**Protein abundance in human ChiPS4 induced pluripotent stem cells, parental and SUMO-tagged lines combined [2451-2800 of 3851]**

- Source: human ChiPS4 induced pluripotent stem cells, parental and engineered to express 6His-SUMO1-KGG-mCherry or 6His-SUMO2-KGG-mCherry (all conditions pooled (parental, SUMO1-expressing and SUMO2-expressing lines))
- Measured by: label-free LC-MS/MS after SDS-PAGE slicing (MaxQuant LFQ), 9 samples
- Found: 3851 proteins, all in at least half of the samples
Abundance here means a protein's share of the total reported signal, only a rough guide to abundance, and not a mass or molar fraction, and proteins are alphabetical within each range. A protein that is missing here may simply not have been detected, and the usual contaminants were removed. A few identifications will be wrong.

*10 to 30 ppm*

| gene name | protein id | protein name |
| --- | --- | --- |
| AAMP | Q13685 | Angio-associated migratory cell protein |
| AAR2 | Q9Y312 | Protein AAR2 homolog |
| ABHD11 | Q8NFV4 | sn-1-specific diacylglycerol lipase ABHD11 |
| ABHD12 | Q8N2K0 | Lysophosphatidylserine lipase ABHD12 |
| ACAD9 | Q9H845 | Complex I assembly factor ACAD9, mitochondrial |
| ACOX1 | Q15067 | Peroxisomal acyl-coenzyme A oxidase 1 |
| ADD3 | Q9UEY8 | Gamma-adducin |
| AGPAT5 | Q9NUQ2 | 1-acyl-sn-glycerol-3-phosphate acyltransferase epsilon |
| AKT1S1 | Q96B36 | Proline-rich AKT1 substrate 1 |
| ANAPC1 | Q9H1A4 | Anaphase-promoting complex subunit 1 |
| ANKZF1 | Q9H8Y5 | tRNA endonuclease ANKZF1 |
| AP1M1 | Q9BXS5 | AP-1 complex subunit mu-1 |
| AP3S2/ARPIN | P59780 | AP-3 complex subunit sigma-2 |
| APPL1 | Q9UKG1 | DCC-interacting protein 13-alpha |
| ARFGAP1 | Q8N6T3 | ADP-ribosylation factor GTPase-activating protein 1 |
| ARFGAP2 | Q8N6H7 | ADP-ribosylation factor GTPase-activating protein 2 |
| ARHGAP8 | P85298 | Rho GTPase-activating protein 8 |
| ARHGEF10 | O15013 | Rho guanine nucleotide exchange factor 10 |
| ARMCX2 | Q7L311 | Armadillo repeat-containing X-linked protein 2 |
| ARPC1A | Q92747 | Actin-related protein 2/3 complex subunit 1A |
| ATF7IP | Q6VMQ6 | Activating transcription factor 7-interacting protein 1 |
| ATP13A1 | Q9HD20 | Endoplasmic reticulum transmembrane helix translocase |
| ATXN2 | Q99700 | Ataxin-2 |
| BCL2L1 | Q07817 | Bcl-2-like protein 1 |
| BLM | P54132 | RecQ-like DNA helicase BLM |
| BPTF | Q12830 | Nucleosome-remodeling factor subunit BPTF |
| BRAT1 | Q6PJG6 | Integrator complex assembly factor BRAT1 |
| BRD3 | Q15059 | Bromodomain-containing protein 3 |
| BROX | Q5VW32 | BRO1 domain-containing protein BROX |
| C8orf33 | Q9H7E9 | UPF0488 protein C8orf33 |
| CARMIL1 | Q5VZK9 | F-actin-uncapping protein LRRC16A |
| CAVIN1 | Q6NZI2 | Caveolae-associated protein 1 |
| CCDC51 | Q96ER9 | Mitochondrial potassium channel |
| CCN1 | O00622 | CCN family member 1 |
| CD2BP2 | O95400 | CD2 antigen cytoplasmic tail-binding protein 2 |
| CDC23 | Q9UJX2 | Cell division cycle protein 23 homolog |
| CDC42BPB | Q9Y5S2 | Serine/threonine-protein kinase MRCK beta |
| CDCA5 | Q96FF9 | Sororin |
| CDK5 | Q00535 | Cyclin-dependent kinase 5 |
| CDKAL1 | Q5VV42 | Threonylcarbamoyladenosine tRNA methylthiotransferase |
| CETN2 | P41208 | Centrin-2 |
| CHAC2 | Q8WUX2 | Glutathione-specific gamma-glutamylcyclotransferase 2 |
| CHAF1A | Q13111 | Chromatin assembly factor 1 subunit A |
| CHD1 | O14646 | Chromodomain-helicase-DNA-binding protein 1 |
| CHRAC1 | Q9NRG0 | Chromatin accessibility complex protein 1 |
| CIT | O14578 | Citron Rho-interacting kinase |
| CKS1B | P61024 | Cyclin-dependent kinases regulatory subunit 1 |
| CMSS1 | Q9BQ75 | Protein CMSS1 |
| COQ8A | Q8NI60 | Atypical kinase COQ8A, mitochondrial |
| CORO1A | P31146 | Coronin-1A |
| COX15 | Q7KZN9 | Heme A synthase COX15 |
| COX20 | Q5RI15 | Cytochrome c oxidase assembly protein COX20, mitochondrial |
| COX6B1 | P14854 | Cytochrome c oxidase subunit 6B1 |
| CPD | O75976 | Carboxypeptidase D |
| CPT1A | P50416 | Carnitine O-palmitoyltransferase 1, liver isoform |
| CRNKL1 | Q9BZJ0 | Crooked neck-like protein 1 |
| CSNK1E | P49674 | Casein kinase I isoform epsilon |
| CSRP1 | P21291 | Cysteine and glycine-rich protein 1 |
| CTPS2 | Q9NRF8 | CTP synthase 2 |
| CWC22 | Q9HCG8 | Pre-mRNA-splicing factor CWC22 homolog |
| CXADR | P78310 | Coxsackievirus and adenovirus receptor |
| DARS2 | Q6PI48 | Aspartate--tRNA ligase, mitochondrial |
| DCAKD | Q8WVC6 | Dephospho-CoA kinase domain-containing protein |
| DCTD | P32321 | Deoxycytidylate deaminase |
| DCTN3 | O75935 | Dynactin subunit 3 |
| DDX41 | Q9UJV9 | Probable ATP-dependent RNA helicase DDX41 |
| DEGS1 | O15121 | Sphingolipid delta(4)-desaturase DES1 |
| DENND10/DENND10P1 | Q8TCE6 | DENN domain-containing protein 10 |
| DHCR7 | Q9UBM7 | 7-dehydrocholesterol reductase |
| DHPS | P49366 | Deoxyhypusine synthase |
| DIPK2A | Q8NDZ4 | Divergent protein kinase domain 2A |
| DNAJC3 | Q13217 | DnaJ homolog subfamily C member 3 |
| DNPH1 | H0Y8X4 | 5-hydroxymethyl-dUMP N-hydrolase |
| DPF2 | Q92785 | Zinc finger protein ubi-d4 |
| EARS2 | Q5JPH6 | Nondiscriminating glutamyl-tRNA synthetase EARS2, mitochondrial |
| EDC3 | Q96F86 | Enhancer of mRNA-decapping protein 3 |
| EEA1 | Q15075 | Early endosome antigen 1 |
| EFHD2 | Q96C19 | EF-hand domain-containing protein D2 |
| EHMT1 | Q9H9B1 | Histone-lysine N-methyltransferase EHMT1 |
| EIF4G3 | O43432 | Eukaryotic translation initiation factor 4 gamma 3 |
| ELOA | Q14241 | Elongin-A |
| ELP3 | Q9H9T3 | Elongator complex protein 3 |
| EMC3 | Q9P0I2 | ER membrane protein complex subunit 3 |
| ENPP1 | P22413 | Ectonucleotide pyrophosphatase/phosphodiesterase family member 1 |
| EPB41 | P11171 | Protein 4.1 |
| EPS15L1 | Q9UBC2 | Epidermal growth factor receptor substrate 15-like 1 |
| EPS8L2 | Q9H6S3 | Epidermal growth factor receptor kinase substrate 8-like protein 2 |
| ERCC6L | Q2NKX8 | DNA excision repair protein ERCC-6-like |
| ERLIN1 | O75477 | Erlin-1 |
| ESF1 | Q9H501 | ESF1 homolog |
| EXOSC5 | Q9NQT4 | Exosome complex component RRP46 |
| EXOSC8 | Q96B26 | Exosome complex component RRP43 |
| FAH | P16930 | Fumarylacetoacetase |
| FAHD1 | Q6P587 | Oxaloacetate tautomerase FAHD1, mitochondrial |
| FAHD2A/FAHD2B | Q96GK7 | Oxaloacetate tautomerase FAHD2A, mitochondrial |
| FAM50A | Q14320 | Protein FAM50A |
| FAM98B | Q52LJ0 | Protein FAM98B |
| FAR1 | Q8WVX9 | Fatty acyl-CoA reductase 1 |
| FGD4 | Q96M96 | FYVE, RhoGEF and PH domain-containing protein 4 |
| FHL1 | Q13642 | Four and a half LIM domains protein 1 |
| FHL3 | Q13643 | Four and a half LIM domains protein 3 |
| FHOD1 | Q9Y613 | FH1/FH2 domain-containing protein 1 |
| FLAD1 | Q8NFF5 | FAD synthase |
| FLOT1 | O75955 | Flotillin-1 |
| FRG1 | Q14331 | Protein FRG1 |
| GAA | P10253 | Lysosomal alpha-glucosidase |
| GABARAPL1 | Q9H0R8 | Gamma-aminobutyric acid receptor-associated protein-like 1 |
| GALNT7 | Q86SF2 | N-acetylgalactosaminyltransferase 7 |
| GAP43 | P17677 | Neuromodulin |
| GAR1 | Q9NY12 | H/ACA ribonucleoprotein complex subunit 1 |
| GARNL3 | Q5VVW2 | GTPase-activating Rap/Ran-GAP domain-like protein 3 |
| GCLC | P48506 | Glutamate--cysteine ligase catalytic subunit |
| GDF15 | Q99988 | Growth/differentiation factor 15 |
| GIPC1 | O14908 | PDZ domain-containing protein GIPC1 |
| GLYR1 | Q49A26 | Cytokine-like nuclear factor N-PAC |
| GMPPA | Q96IJ6 | Mannose-1-phosphate guanylyltransferase regulatory subunit alpha |
| GNL1 | P36915 | Guanine nucleotide-binding protein-like 1 |
| GOLGA7 | Q7Z5G4 | Golgin subfamily A member 7 |
| GOLT1B | Q9Y3E0 | Vesicle transport protein GOT1B |
| GPAA1 | O43292 | GPI-anchor transamidase component GPAA1 |
| GPKOW | Q92917 | G-patch domain and KOW motifs-containing protein |
| GRWD1 | Q9BQ67 | Glutamate-rich WD repeat-containing protein 1 |
| GSS | P48637 | Glutathione synthetase |
| GTF2B | Q00403 | Transcription initiation factor IIB |
| GTF3C2 | Q8WUA4 | General transcription factor 3C polypeptide 2 |
| HAX1 | O00165 | HCLS1-associated protein X-1 |
| HCCS | P53701 | Holocytochrome c-type synthase |
| HDDC2 | Q7Z4H3 | 5'-deoxynucleotidase HDDC2 |
| HGH1 | Q9BTY7 | Protein HGH1 homolog |
| HIBCH | Q6NVY1 | 3-hydroxyisobutyryl-CoA hydrolase, mitochondrial |
| HIP1 | O00291 | Huntingtin-interacting protein 1 |
| HLTF | Q14527 | Helicase-like transcription factor |
| HM13 | Q8TCT9 | Signal peptide peptidase |
| HMMR | O75330 | Hyaluronan mediated motility receptor |
| HSDL2 | Q6YN16 | Hydroxysteroid dehydrogenase-like protein 2 |
| HTATSF1 | O43719 | 17S U2 SnRNP complex component HTATSF1 |
| HTT | P42858 | Huntingtin |
| IDH3B | O43837 | Isocitrate dehydrogenase [NAD] subunit beta, mitochondrial |
| ILK | Q13418 | Scaffold protein ILK |
| ILKAP | Q9H0C8 | Integrin-linked kinase-associated serine/threonine phosphatase 2C |
| ILVBL | A1L0T0 | 2-hydroxyacyl-CoA lyase 2 |
| ITPK1 | Q13572 | Inositol-tetrakisphosphate 1-kinase |
| IWS1 | Q96ST2 | Protein IWS1 homolog |
| KGD4 | P82909 | Alpha-ketoglutarate dehydrogenase component 4 |
| KIF20A | O95235 | Kinesin-like protein KIF20A |
| KIF22 | Q14807 | Kinesin-like protein KIF22 |
| KIFBP | Q96EK5 | KIF-binding protein |
| L2HGDH | Q9H9P8 | L-2-hydroxyglutarate dehydrogenase, mitochondrial |
| LAGE3 | Q14657 | EKC/KEOPS complex subunit LAGE3 |
| LAMA5 | O15230 | Laminin subunit alpha-5 |
| LAMTOR4 | Q0VGL1 | Ragulator complex protein LAMTOR4 |
| LDAH | Q9H6V9 | Lipid droplet-associated hydrolase |
| LEMD2 | Q8NC56 | LEM domain-containing protein 2 |
| LEMD3 | Q9Y2U8 | Inner nuclear membrane protein Man1 |
| LGALS3BP | Q08380 | Galectin-3-binding protein |
| LGALSL | Q3ZCW2 | Galectin-related protein |
| LIMD2 | Q9BT23 | LIM domain-containing protein 2 |
| LRWD1 | Q9UFC0 | Leucine-rich repeat and WD repeat-containing protein 1 |
| LSG1 | Q9H089 | Large subunit GTPase 1 homolog |
| LTN1 | O94822 | E3 ubiquitin-protein ligase listerin |
| LTV1 | Q96GA3 | Protein LTV1 homolog |
| LZIC | Q8WZA0 | Protein LZIC |
| MAIP1 | Q8WWC4 | m-AAA protease-interacting protein 1, mitochondrial |
| MARK2 | Q7KZI7 | Serine/threonine-protein kinase MARK2 |
| MBOAT7 | Q96N66 | Membrane-bound acylglycerophosphatidylinositol O-acyltransferase MBOAT7 |
| MEAF6 | Q9HAF1 | Chromatin modification-related protein MEAF6 |
| MED4 | Q9NPJ6 | Mediator of RNA polymerase II transcription subunit 4 |
| METAP1 | P53582 | Methionine aminopeptidase 1 |
| METTL2A | Q96IZ6 | tRNA N(3)-cytidine methyltransferase METTL2A |
| MIA3 | Q5JRA6 | Transport and Golgi organization protein 1 homolog |
| MOB4 | Q9Y3A3 | MOB-like protein phocein |
| MRFAP1 | Q9Y605 | MORF4 family-associated protein 1 |
| MRPL38 | Q96DV4 | Large ribosomal subunit protein mL38 |
| MRPL46 | Q9H2W6 | Large ribosomal subunit protein mL46 |
| MRPL48 | Q96GC5 | Large ribosomal subunit protein mL48 |
| MRPL53 | Q96EL3 | Large ribosomal subunit protein mL53 |
| MRPL58 | Q14197 | Large ribosomal subunit protein mL62 |
| MRPS35 | P82673 | Small ribosomal subunit protein mS35 |
| MRRF | Q96E11 | Ribosome-recycling factor, mitochondrial |
| MTA3 | Q9BTC8 | Metastasis-associated protein MTA3 |
| MYEF2 | Q9P2K5 | Myelin expression factor 2 |
| MYOF | Q9NZM1 | Myoferlin |
| NAA20 | P61599 | N-alpha-acetyltransferase 20 |
| NAA40 | Q86UY6 | N-alpha-acetyltransferase 40 |
| NACC1 | Q96RE7 | Nucleus accumbens-associated protein 1 |
| NDC1 | Q9BTX1 | Nucleoporin NDC1 |
| NDRG3 | Q9UGV2 | Protein NDRG3 |
| NDUFAF3 | Q9BU61 | NADH dehydrogenase [ubiquinone] 1 alpha subcomplex assembly factor 3 |
| NDUFS6 | O75380 | NADH dehydrogenase [ubiquinone] iron-sulfur protein 6, mitochondrial |
| NDUFS7 | O75251 | NADH dehydrogenase [ubiquinone] iron-sulfur protein 7, mitochondrial |
| NELFA | Q9H3P2 | Negative elongation factor A |
| NELFB | Q8WX92 | Negative elongation factor B |
| NELFE | P18615 | Negative elongation factor E |
| NEURL4 | Q96JN8 | Neuralized-like protein 4 |
| NIF3L1 | Q9GZT8 | NIF3-like protein 1 |
| NOL10 | Q9BSC4 | Nucleolar protein 10 |
| NOP14 | P78316 | Nucleolar protein 14 |
| NOVA2 | Q9UNW9 | RNA-binding protein Nova-2 |
| NRM | Q8IXM6 | Nurim |
| NSF | P46459 | Vesicle-fusing ATPase |
| NSMCE1 | Q8WV22 | Non-structural maintenance of chromosomes element 1 homolog |
| NSMCE3 | Q96MG7 | Non-structural maintenance of chromosomes element 3 homolog |
| NTHL1 | P78549 | Endonuclease III-like protein 1 |
| NUDT15 | Q9NV35 | Nucleotide triphosphate diphosphatase NUDT15 |
| NUDT4 | Q9NZJ9 | Diphosphoinositol polyphosphate phosphohydrolase 2 |
| NUSAP1 | Q9BXS6 | Nucleolar and spindle-associated protein 1 |
| OGFOD1 | Q8N543 | Prolyl 3-hydroxylase OGFOD1 |
| OGFR | Q9NZT2 | Opioid growth factor receptor |
| OSBPL9 | Q96SU4 | Oxysterol-binding protein-related protein 9 |
| OSGEP | Q9NPF4 | tRNA N6-adenosine threonylcarbamoyltransferase |
| OXA1L | Q15070 | Mitochondrial inner membrane protein OXA1L |
| PAK4 | O96013 | Serine/threonine-protein kinase PAK 4 |
| PALD1 | Q9ULE6 | Paladin |
| PALM2AKAP2 | Q9Y2D5 | PALM2-AKAP2 fusion protein |
| PARD3 | Q8TEW0 | Partitioning defective 3 homolog |
| PCID2 | Q5JVF3 | PCI domain-containing protein 2 |
| PCM1 | Q15154 | Pericentriolar material 1 protein |
| PCYT1A | P49585 | Choline-phosphate cytidylyltransferase A |
| PDE12 | Q6L8Q7 | 2',5'-phosphodiesterase 12 |
| PDE6D | O43924 | Retinal rod rhodopsin-sensitive cGMP 3',5'-cyclic phosphodiesterase subunit delta |
| PDLIM7 | Q9NR12 | PDZ and LIM domain protein 7 |
| PELO | Q9BRX2 | Protein pelota homolog |
| PINX1 | Q96BK5 | PIN2/TERF1-interacting telomerase inhibitor 1 |
| PLSCR1 | O15162 | Phospholipid scramblase 1 |
| PMEL | P40967 | Melanocyte protein PMEL |
| PNPLA6 | Q8IY17 | Patatin-like phospholipase domain-containing protein 6 |
| POLA1 | P09884 | DNA polymerase alpha catalytic subunit |
| POLD3 | Q15054 | DNA polymerase delta subunit 3 |
| POLR1D | Q9Y2S0 | DNA-directed RNA polymerases I and III subunit RPAC2 |
| POLR2J/POLR2J3/POLR2J2 | P52435 | DNA-directed RNA polymerase II subunit RPB11-a |
| POLR3A | O14802 | DNA-directed RNA polymerase III subunit RPC1 |
| POP1 | Q99575 | Ribonucleases P/MRP protein subunit POP1 |
| POP7 | O75817 | Ribonuclease P protein subunit p20 |
| PPAN | Q9NQ55 | Suppressor of SWI4 1 homolog |
| PPCS | Q9HAB8 | Phosphopantothenate--cysteine ligase |
| PPHLN1 | Q8NEY8 | Periphilin-1 |
| PPIL4 | Q8WUA2 | Peptidyl-prolyl cis-trans isomerase-like 4 |
| PPP4R1 | Q8TF05 | Serine/threonine-protein phosphatase 4 regulatory subunit 1 |
| PPP6R3 | Q5H9R7 | Serine/threonine-protein phosphatase 6 regulatory subunit 3 |
| PRKAR2B | P31323 | cAMP-dependent protein kinase type II-beta regulatory subunit |
| PRODH | O43272 | Proline dehydrogenase 1, mitochondrial |
| PRORP | O15091 | Mitochondrial ribonuclease P catalytic subunit |
| PRPSAP1 | Q14558 | Phosphoribosyl pyrophosphate synthase-associated protein 1 |
| PRRC2B | Q5JSZ5 | Protein PRRC2B |
| PTPN11 | Q06124 | Tyrosine-protein phosphatase non-receptor type 11 |
| PTTG1 | O95997 | Securin |
| QNG1 | Q5T6V5 | Queuosine 5'-phosphate N-glycosylase/hydrolase |
| QTRT2 | Q9H974 | Queuine tRNA-ribosyltransferase accessory subunit 2 |
| RAB39A | Q14964 | Ras-related protein Rab-39A |
| RAB6B | Q9NRW1 | Ras-related protein Rab-6B |
| RABAC1 | Q9UI14 | Prenylated Rab acceptor protein 1 |
| RANGRF | Q9HD47 | Ran guanine nucleotide release factor |
| RBM38/RBM24 | Q9H0Z9 | RNA-binding protein 38 |
| RBM47 | A0AV96 | RNA-binding protein 47 |
| RDH14 | Q9HBH5 | Retinol dehydrogenase 14 |
| RHOT2 | Q8IXI1 | Mitochondrial Rho GTPase 2 |
| RIC8A | Q9NPQ8 | Chaperone Ric-8A |
| RIOK2 | Q9BVS4 | Serine/threonine-protein kinase RIO2 |
| RNF114 | Q9Y508 | E3 ubiquitin-protein ligase RNF114 |
| RNF2 | Q99496 | E3 ubiquitin-protein ligase RING2 |
| RNF5 | Q99942 | E3 ubiquitin-protein ligase RNF5 |
| ROCK1 | Q13464 | Rho-associated protein kinase 1 |
| RPL36AL/RPL36A | Q969Q0 | Ribosomal protein eL42-like |
| RPP25L | Q8N5L8 | Ribonuclease P protein subunit p25-like protein |
| RRP36 | Q96EU6 | Ribosomal RNA processing protein 36 homolog |
| RSL24D1 | Q9UHA3 | Probable ribosome biogenesis protein RLP24 |
| SCAMP2 | O15127 | Secretory carrier-associated membrane protein 2 |
| SCAMP3 | O14828 | Secretory carrier-associated membrane protein 3 |
| SDF4 | Q9BRK5 | 45 kDa calcium-binding protein |
| SDHC | Q99643 | Succinate dehydrogenase cytochrome b560 subunit, mitochondrial |
| SEC16A | O15027 | Protein transport protein Sec16A |
| SEC24B | O95487 | Protein transport protein Sec24B |
| SERPINE2 | P07093 | Glia-derived nexin |
| SETD3 | Q86TU7 | Actin-histidine N-methyltransferase |
| SF3B4 | Q15427 | Splicing factor 3B subunit 4 |
| SGPL1 | O95470 | Sphingosine-1-phosphate lyase 1 |
| SH3BP1 | Q9Y3L3 | SH3 domain-binding protein 1 |
| SH3GLB1 | Q9Y371 | Endophilin-B1 |
| SIRT1 | Q96EB6 | NAD-dependent protein deacetylase sirtuin-1 |
| SKA3 | Q8IX90 | Spindle and kinetochore-associated protein 3 |
| SLC25A29 | Q8N8R3 | Mitochondrial basic amino acids transporter |
| SLC38A2 | Q96QD8 | Sodium-coupled neutral amino acid symporter 2 |
| SLC6A6 | P31641 | Sodium- and chloride-dependent taurine transporter |
| SLMAP | Q14BN4 | Sarcolemmal membrane-associated protein |
| SMG1 | Q96Q15 | Serine/threonine-protein kinase SMG1 |
| SMPDL3B | Q92485 | Acid sphingomyelinase-like phosphodiesterase 3b |
| SNAPIN | O95295 | SNARE-associated protein Snapin |
| SNX1 | Q13596 | Sorting nexin-1 |
| SPINT1 | O43278 | Kunitz-type protease inhibitor 1 |
| SPOUT1 | Q5T280 | 28S rRNA (uridine-N(3))-methyltransferase |
| SPR | P35270 | Sepiapterin reductase |
| SPTLC2 | O15270 | Serine palmitoyltransferase 2 |
| STRN | O43815 | Striatin |
| STX10 | O60499 | Syntaxin-10 |
| STX3 | Q13277 | Syntaxin-3 |
| STX4 | Q12846 | Syntaxin-4 |
| SUCLG1 | P53597 | Succinate--CoA ligase [ADP/GDP-forming] subunit alpha, mitochondrial |
| SUGP2 | Q8IX01 | SURP and G-patch domain-containing protein 2 |
| SURF1 | Q15526 | Surfeit locus protein 1 |
| SYNE2 | Q8WXH0 | Nesprin-2 |
| TAB1 | Q15750 | TGF-beta-activated kinase 1 and MAP3K7-binding protein 1 |
| TAF9 | Q16594 | Transcription initiation factor TFIID subunit 9 |
| TATDN1 | Q6P1N9 | Deoxyribonuclease TATDN1 |
| TBC1D4 | O60343 | TBC1 domain family member 4 |
| TELO2 | Q9Y4R8 | Telomere length regulation protein TEL2 homolog |
| TFB1M | Q8WVM0 | Dimethyladenosine transferase 1, mitochondrial |
| THADA | Q6YHU6 | tRNA (32-2'-O)-methyltransferase regulator THADA |
| THOC7 | Q6I9Y2 | THO complex subunit 7 |
| THUMPD3 | Q9BV44 | tRNA (guanine(6)-N(2))-methyltransferase THUMP3 |
| TIPRL | O75663 | TIP41-like protein |
| TKFC | Q3LXA3 | Triokinase/FMN cyclase |
| TM9SF2 | Q99805 | Transmembrane 9 superfamily member 2 |
| TM9SF3 | Q9HD45 | Transmembrane 9 superfamily member 3 |
| TMED5 | Q9Y3A6 | Transmembrane emp24 domain-containing protein 5 |
| TMEM165 | Q9HC07 | Putative divalent cation/proton antiporter TMEM165 |
| TMEM70 | Q9BUB7 | Transmembrane protein 70, mitochondrial |
| TNC | P24821 | Tenascin |
| TNFAIP8 | O95379 | Tumor necrosis factor alpha-induced protein 8 |
| TOE1 | Q96GM8 | Target of EGR1 protein 1 |
| TP53I11 | O14683 | Tumor protein p53-inducible protein 11 |
| TP53I3 | Q53FA7 | Quinone oxidoreductase PIG3 |
| TPP1 | O14773 | Tripeptidyl-peptidase 1 |
| TRAPPC4 | Q9Y296 | Trafficking protein particle complex subunit 4 |
| TRIP13 | Q15645 | Pachytene checkpoint protein 2 homolog |
| TTC9C | Q8N5M4 | Tetratricopeptide repeat protein 9C |
| TUBGCP2 | Q9BSJ2 | Gamma-tubulin complex component 2 |
| UBAC2 | Q8NBM4 | Ubiquitin-associated domain-containing protein 2 |
| UBE2D2 | P62837 | Ubiquitin-conjugating enzyme E2 D2 |
| UBE2G2 | P60604 | Ubiquitin-conjugating enzyme E2 G2 |
| UBFD1 | O14562 | Ubiquitin domain-containing protein UBFD1 |
| UBL4A | P11441 | Ubiquitin-like protein 4A |
| UFC1 | Q9Y3C8 | Ubiquitin-fold modifier-conjugating enzyme 1 |
| UHRF1 | Q96T88 | E3 ubiquitin-protein ligase UHRF1 |
| UNC119B | A6NIH7 | Protein unc-119 homolog B |
| UPF3B | Q9BZI7 | Regulator of nonsense transcripts 3B |
| UTP11 | Q9Y3A2 | Probable U3 small nucleolar RNA-associated protein 11 |
| UTP25 | Q68CQ4 | U3 small nucleolar RNA-associated protein 25 homolog |
| UXT | Q9UBK9 | Protein UXT |
| VIRMA | Q69YN4 | Protein virilizer homolog |
| WASHC4 | Q2M389 | WASH complex subunit 4 |
| WASL | O00401 | Actin nucleation-promoting factor WASL |
| XAB2 | Q9HCS7 | Pre-mRNA-splicing factor SYF1 |
| XPO4 | Q9C0E2 | Exportin-4 |
| XRCC1 | P18887 | DNA repair protein XRCC1 |
| YIF1B | Q5BJH7 | Protein YIF1B |
| YRDC | Q86U90 | Threonylcarbamoyl-AMP synthase |
| ZMPSTE24 | O75844 | CAAX prenyl protease 1 homolog |
| ZNF593 | O00488 | Zinc finger protein 593 |
| ZNF622 | Q969S3 | Cytoplasmic 60S subunit biogenesis factor ZNF622 |
| ZNRD2 | O60232 | Protein ZNRD2 |